# GPX1, Glutathione peroxidase 1 in Sus scrofa [Q8MJ14]

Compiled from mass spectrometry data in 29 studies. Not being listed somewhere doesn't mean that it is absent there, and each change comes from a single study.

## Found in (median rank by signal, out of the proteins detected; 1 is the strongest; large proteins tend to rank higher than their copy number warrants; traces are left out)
- lung; rank 180 of 4600 (1 study)
- liver; rank 330 of 3700 (2 studies, 320 to 350)
- lung lower lobe; rank 330 of 3200 (1 study)
- liver; rank 250 of 1500 (1 study)
- lung upper lobe; rank 360 of 2900 (1 study)
- lung; rank 460 of 4200 (2 studies, 280 to 650)
- pancreatic ductal organoids; rank 860 of 8300 (1 study)
- airway leukocytes; rank 530 of 2400 (1 study)
- heart left ventricle; rank 640 of 2400 (2 studies, 560 to 710)
- skeletal muscle; rank 660 of 2600 (2 studies, 490 to 830)
- endometrium; rank 1000 of 5100 (1 study)
- fermented sausage (Sus scrofa with Lactococcus lactis); rank 650 of 1900 (1 study)
- breast; rank 730 of 2200 (1 study)
- pancreas; rank 1400 of 6500 (2 studies, 1300 to 1400)
- blood plasma; rank 550 of 1000 (1 study)
- adenohypophysis; rank 910 of 2600 (1 study)
- artery; rank 930 of 2100 (1 study)
- heart; rank 740 of 1300 (2 studies, 500 to 970)
- vocal fold; rank 970 of 1600 (1 study)
- kidney; rank 1400 of 3300 (1 study)
- heart; rank 940 of 1400 (1 study)
- jejunum; rank 1600 of 3500 (1 study)
- anterior pituitary cells; rank 2300 of 6400 (1 study)
- longissimus dorsi muscle; rank 2100 of 5100 (1 study)
- muscle satellite cells; rank 1500 of 2700 (1 study)
- duodenum; rank 1800 of 3500 (1 study)
- distal colon; rank 1800 of 3200 (1 study)
- proximal colon; rank 2000 of 3500 (1 study)
- granulosa cells; rank 2900 of 4300 (1 study)

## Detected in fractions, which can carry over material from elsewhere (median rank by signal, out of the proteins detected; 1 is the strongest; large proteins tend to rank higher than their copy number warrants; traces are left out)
- liver, cytosol; rank 120 of 1300 (1 study)
- small intestine, decellularized extracellular matrix; rank 160 of 730 (1 study)
- kidney, cytosol; rank 470 of 1600 (1 study)

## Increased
- 6 months vs 0 months old, small-body Lijiang pigs — longissimus dorsi muscle of small-body Lijiang pigs — 3.5× (n=3)
- differentiated vs proliferating, DMD — satellite cells isolated from skeletal muscle of 3-day-old pigs and expanded in culture — 3.6× (n=4)
- DMD exon 52 deletion vs wild type, younger than 1 week — skeletal muscle of domestic pigs — quantified only in DMD <1 week (n=4)
- Duchenne muscular dystrophy model (DMD exon 52 deletion) vs wild type — skeletal muscle (tibialis cranialis) of 3.5-month-old pigs — 3.7× (n=3)